**Sus scrofa VIPAS39 – Spermatogenesis-defective protein 39 homolog**

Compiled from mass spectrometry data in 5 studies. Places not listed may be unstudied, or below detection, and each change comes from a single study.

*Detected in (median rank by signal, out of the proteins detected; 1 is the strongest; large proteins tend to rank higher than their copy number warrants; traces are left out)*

* caudate nucleus | #2500 of 5100 (1 study)
* ileum | #2000 of 3300 (1 study)
* pituitary gland | #2900 of 6400 (1 study)
* jejunum | #2200 of 3500 (1 study)
* cerebral cortex | #2700 of 4600 (1 study)
* lung | #3700 of 6100 (1 study)
* pancreatic ductal organoids | #4800 of 8300 (1 study)